Transgelin (TAGLN2) in Canis lupus

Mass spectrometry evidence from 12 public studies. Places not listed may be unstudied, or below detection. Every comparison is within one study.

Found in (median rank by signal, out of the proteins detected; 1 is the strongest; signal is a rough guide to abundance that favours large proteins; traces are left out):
- endothelial colony-forming cells [#18 of 7200 (1 study)]
- MDCK cells (Canis lupus familiaris with Influenza A virus) [#63 of 1300 (1 study)]
- SI-6 cells (Canis lupus familiaris with Influenza A virus) [#74 of 1300 (1 study)]
- mammary gland stroma [#31 of 160 (1 study)]
- mammary tumor [#130 of 2000 (1 study)]
- cerebrospinal fluid [#670 of 1000 (1 study)]

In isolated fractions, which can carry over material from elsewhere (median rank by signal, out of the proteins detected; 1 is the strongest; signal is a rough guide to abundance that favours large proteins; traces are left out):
- proximal colon, mucus [#82 of 3200 (1 study)]
- MDCK cells, extracellular vesicles [#44 of 780 (1 study)]
- ileum, mucus [#89 of 3100 (1 study)]
- cecum, mucus [#87 of 2700 (1 study)]
- distal colon, mucus [#100 of 3600 (1 study)]
- adipose-derived mesenchymal stem cells, culture medium [#48 of 580 (2 studies, 35 to 61)]
- jejunum, mucus [#140 of 3500 (1 study)]
- dog uterine stromal cells, extracellular vesicles [#130 of 2200 (1 study)]
- duodenum, mucus [#200 of 3300 (1 study)]

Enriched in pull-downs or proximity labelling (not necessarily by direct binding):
- streptavidin pull-downs of biotinylated proteins from MDCK T23 cells; BirA*-Afadin fusions vs BirA* alone: 4.2x (n=2)
- streptavidin pull-downs of APEX2 proximity-labelled proteins from MDCK-II cells; Pals1-APEX2-EGFP with H2O2 (0 min) vs no-peroxide control: 9.2x (n=3)

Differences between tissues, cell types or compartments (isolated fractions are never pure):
- pooled cerebrospinal fluid from dogs; SEC fraction 3 (EV-enriched) vs intact CSF: 4.2x higher (n=3)
- pooled cerebrospinal fluid from dogs; SEC fraction 3 vs SEC fraction 5: 120x higher (n=3)
- gastrointestinal mucus from dogs; duodenum vs stomach: 23x lower (n=2)